CDYL, Chromodomain Y-like protein, Homo sapiens (entries 1 to 161 of 323)

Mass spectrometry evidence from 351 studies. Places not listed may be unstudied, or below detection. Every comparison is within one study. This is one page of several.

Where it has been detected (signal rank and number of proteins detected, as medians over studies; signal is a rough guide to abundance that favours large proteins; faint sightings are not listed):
• hair shaft | #140 of 440 (1 study)
• soleus muscle | #1400 of 5800 (1 study)
• NALM-6 cells | #1800 of 8100 (1 study)
• embryoid bodies | #1700 of 7200 (1 study)
• JJN-3 cells | #2000 of 8400 (1 study)
• Kasumi-1 cells | #1400 of 3000 (1 study)
• BT-20 cells | #2400 of 8100 (1 study)
• D283 Med cells | #2700 of 9600 (1 study)
• RPMI-8226 cells | #2200 of 6200 (2 studies, 2000 to 2400)
• NCI-H929 cells | #2600 of 8500 (1 study)
• HMC3 cells | #2600 of 8100 (2 studies, 1800 to 3400)
• urothelial cells (Homo sapiens with BK polyomavirus) | #2500 of 7500 (1 study)
• MEL202 R625G-DEG cells | #2600 of 7900 (1 study)
• MDA-MB-231-LM2 cells | #2200 of 5600 (1 study)
• CD34+ hematopoietic stem/progenitor cells | #2400 of 7000 (1 study)
• SUM159PT cells | #2400 of 6400 (3 studies, 2300 to 4000)
• urothelial cells | #2600 of 7500 (1 study)
• KMS-34 cells | #2000 of 4700 (1 study)
• U937 cells | #2200 of 5200 (2 studies, 1700 to 2600)
• K029A cells | #2500 of 6600 (1 study)
• head and neck squamous cell carcinoma tumor | #2900 of 9200 (1 study)
• Caco-2 cells | #2600 of 7100 (2 studies, 960 to 4200)
• LP-1 cells | #2800 of 8100 (1 study)
• Ishikawa cells | #2600 of 6800 (1 study)
• OPM-2 cells | #2900 of 8100 (1 study)
• glioblastoma stem cells | #1600 of 2500 (1 study)
• foreskin fibroblasts | #2700 of 7200 (1 study)
• HBEC3-KT cells | #2200 of 4600 (1 study)
• 22Rv1 cells | #2300 of 5000 (4 studies, 1100 to 3400)
• HFFF-TERT fibroblasts (Homo sapiens with human cytomegalovirus) | #2800 of 7300 (1 study)
• OMM2.3 cells | #1900 of 3300 (1 study)
• SK-BR-3 cells | #2500 of 5700 (2 studies)
• BT-474 cells | #3000 of 7700 (2 studies, 1900 to 4100)
• LM2 cells | #2900 of 7400 (1 study)
• osteosarcoma cells | #2900 of 7100 (1 study)
• urothelial tumoroids | #2200 of 3800 (1 study)
• CD8+ CAR-T cells | #2800 of 6400 (1 study)
• renal proximal tubular epithelial cells | #3100 of 7500 (1 study)
• MCF-7 cells | #3000 of 7100 (12 studies, middle half 2600 to 3900)
• K562 cells | #3000 of 7100 (13 studies, middle half 2700 to 3600)
• RC-K8 cells | #3200 of 7800 (1 study)
• giant cell tumor of bone cells | #3100 of 7000 (1 study)
• renal proximal tubular epithelial cells (Homo sapiens with BK polyomavirus) | #3200 of 7500 (1 study)
• DAOY cells | #3100 of 7000 (1 study)
• A549 cells (Homo sapiens with Influenza A virus) | #3400 of 8600 (1 study)
• LS180 cells | #3900 of 11000 (1 study)
• KBM-7 cells | #3300 of 7500 (1 study)
• T-REx-293 cells | #3600 of 8900 (1 study)
• Ramos cells | #3100 of 6600 (3 studies, 2700 to 4400)
• fibroblasts (Homo sapiens with Human betaherpesvirus 5) | #3100 of 6900 (1 study)
• MDA-MB-468 cells | #3200 of 6700 (3 studies, 1800 to 3200)
• THP-1 macrophages | #3000 of 5900 (2 studies, 2000 to 3900)
• IGROV1 cells | #2800 of 5200 (1 study)
• MM.1S cells | #3200 of 6800 (5 studies, 2000 to 4000)
• N/TERT-1 keratinocytes | #3200 of 6900 (1 study)
• RKO cells | #3300 of 7100 (4 studies, 2400 to 3600)
• fibroblasts | #3300 of 7300 (3 studies, 3100 to 4100)
• fibroblasts (Homo sapiens with Murine respirovirus) | #3300 of 7300 (1 study)
• HT-1080 cells | #3600 of 8500 (2 studies, 3500 to 3800)
• HaCaT cells (Homo sapiens with Human alphaherpesvirus 1) | #3000 of 5800 (1 study)
• BT-549 cells | #3400 of 7200 (2 studies, 2900 to 3800)
• T47D cells | #3100 of 6200 (2 studies, 3000 to 3200)
• cultured cancer cells | #3600 of 8300 (1 study)
• glioblastoma cells | #3400 of 7200 (1 study)
• A549-ACE2 cells (Homo sapiens with Severe acute respiratory syndrome coronavirus 2) | #3200 of 6300 (1 study)
• iPSC-derived cardioids | #2800 of 4600 (1 study)
• organotypic epidermis | #3300 of 6700 (1 study)
• A375 cells | #3900 of 9000 (1 study)
• AML cells | #3100 of 5800 (2 studies, 3000 to 3300)
• blastocyst | #3100 of 5800 (1 study)
• A549-ACE2 cells | #3300 of 6300 (1 study)
• Flp-In T-REx 293 cells | #3800 of 8300 (1 study)
• HT-29 cells | #4000 of 9100 (3 studies, 2300 to 4500)
• TIG-3 cells | #3500 of 6700 (1 study)
• neural progenitor cells | #3700 of 7500 (2 studies, 3200 to 4100)
• mesenchymal stem cells | #3600 of 7200 (2 studies, 3500 to 3700)
• UT-7 cells | #3300 of 5900 (1 study)
• NCI-H660 cells | #4100 of 9500 (1 study)
• luminal progenitor cells | #3300 of 5800 (1 study)
• H460 cells | #3500 of 6500 (1 study)
• iPSC-derived cardiomyocytes | #3500 of 6500 (3 studies, 1300 to 3500)
• GAMG cells | #3700 of 7400 (1 study)
• LNCaP AI cells | #3600 of 6700 (1 study)
• OCI-Ly1 cells | #3900 of 7900 (1 study)
• HCT116 cells | #3600 of 6700 (17 studies, middle half 3200 to 3800)
• T-ALL cells | #3800 of 7500 (1 study)
• MD55A3 cells | #3800 of 7700 (1 study)
• MDA-MB-231 cells | #3500 of 6400 (13 studies, middle half 2700 to 3900)
• OVCAR-8 cells | #3400 of 6000 (1 study)
• HaCaT cells | #4000 of 8400 (3 studies, 3000 to 4600)
• MIA PaCa-2 cells | #3600 of 6500 (4 studies, 2900 to 4100)
• A431 cells | #3900 of 8000 (2 studies, 3600 to 4200)
• HEK293 Flp-In cells | #4100 of 8400 (1 study)
• SH-SY5Y cells | #4000 of 8000 (8 studies, middle half 3600 to 4500)
• AC16 cells | #3600 of 6500 (2 studies, 3400 to 3900)
• NCI-H1568 cells | #3800 of 7200 (1 study)
• gastric cancer cell lines | #3900 of 7500 (1 study)
• A673 cells | #3600 of 6300 (1 study)
• 293T cells (Homo sapiens with Severe acute respiratory syndrome coronavirus 2) | #3900 of 7600 (1 study)
• HL-60 cells | #3400 of 5600 (2 studies, 2800 to 4000)
• SCaBER cells | #3300 of 5400 (1 study)
• SK-MEL-147 cells | #4100 of 8000 (1 study)
• OVCAR-3 cells | #4300 of 8700 (2 studies, 4100 to 4400)
• CD4+ T cells | #4000 of 7700 (2 studies, 3300 to 4800)
• NCI-H1975 cells | #4100 of 7900 (1 study)
• HEK293T cells | #3900 of 7300 (14 studies, middle half 3700 to 4500)
• SaOS-2 cells | #3900 of 7000 (1 study)
• ARPE-19 cells | #4200 of 8300 (1 study)
• SK-N-BE(2) cells | #3800 of 6800 (2 studies, 3300 to 4300)
• peripheral blood mononuclear cells | #3600 of 6100 (2 studies, 3300 to 4000)
• MOLT-4 cells | #3500 of 5600 (2 studies, 2700 to 4300)
• OE33 cells | #3400 of 5500 (1 study)
• iPSC-derived neuronal cells | #4100 of 7600 (1 study)
• 293T cells | #4100 of 7600 (1 study)
• germinal vesicle oocytes | #3600 of 6000 (1 study)
• bone marrow mesenchymal stem cells | #3900 of 7100 (1 study)
• Panc 10.05 cells | #3500 of 5500 (1 study)
• embryonic stem cells | #4200 of 8100 (4 studies, 2300 to 5000)
• MEG-01 cells | #4000 of 7300 (2 studies, 3600 to 4400)
• KURAMOCHI cells | #3400 of 5100 (1 study)
• THP-1 macrophages (Homo sapiens with Vaccinia virus) | #4000 of 7200 (1 study)
• SEM cells | #4300 of 8100 (1 study)
• iPSC-derived neural cells | #4300 of 8300 (1 study)
• OECM-1 cells | #3900 of 6700 (1 study)
• GP2d cells | #3900 of 6700 (1 study)
• Huh7 cells (Homo sapiens with Severe acute respiratory syndrome coronavirus 2) | #4200 of 7600 (1 study)
• HPAC cells | #3700 of 6100 (1 study)
• iPSC-derived cardiac cells | #4000 of 6800 (1 study)
• THP-1 cells | #3800 of 6100 (5 studies, 3100 to 4300)
• NB4 cells | #3700 of 6000 (1 study)
• RCC4 cells | #3800 of 6300 (1 study)
• Caco-2 cells (Homo sapiens with Severe acute respiratory syndrome coronavirus 2) | #4100 of 7400 (1 study)
• peripheral blood AML blasts | #3600 of 5500 (1 study)
• A549 cells | #4200 of 7400 (9 studies, middle half 3600 to 4500)
• UM-UC-3 cells | #3500 of 5200 (1 study)
• MCF7 and T47D cells | #4200 of 7400 (1 study)
• LPS141 cells | #4000 of 6600 (1 study)
• Jurkat cells | #4500 of 8400 (3 studies, 4500 to 4800)
• HEK293 cells | #4300 of 7600 (18 studies, middle half 3900 to 4500)
• LM3 cells | #3600 of 5300 (1 study)
• HAP1 cells | #4200 of 7200 (8 studies, middle half 3500 to 4300)
• Huh7 cells | #4300 of 7500 (6 studies, 3700 to 5600)
• valve interstitial cells | #4400 of 7600 (1 study)
• lung tumor | #4100 of 6600 (2 studies, 3800 to 4400)
• SKOV3-IP1 cells | #4000 of 6300 (1 study)
• MM6 cells | #3900 of 5900 (1 study)
• KG-1 cells | #3900 of 6000 (1 study)
• mobilized peripheral blood CD34+ cells | #4600 of 8300 (1 study)
• LNCaP cells | #4700 of 8800 (1 study)
• HFFF-TERT fibroblasts (Homo sapiens with Human betaherpesvirus 5) | #4200 of 7000 (2 studies, 3600 to 4900)
• induced pluripotent stem cells | #4500 of 7800 (10 studies, middle half 4200 to 4800)
• OV231 cells | #4300 of 7200 (1 study)
• HUVEC | #4500 of 7900 (2 studies, 4400 to 4700)
• Calu-3 cells | #4400 of 7400 (1 study)
• U2OS cells | #4400 of 7500 (6 studies, 3200 to 5000)
• IMR-90 cells | #4400 of 7500 (1 study)
• PC-3 cells | #4500 of 7500 (4 studies, 2600 to 4900)
• HepG2 cells | #4700 of 8200 (8 studies, middle half 4400 to 4800)
• colorectal cancer organoids | #4100 of 6200 (1 study)
• cervical squamous cell carcinoma cells | #4200 of 6300 (1 study)
• WM239A cells | #4400 of 7200 (1 study)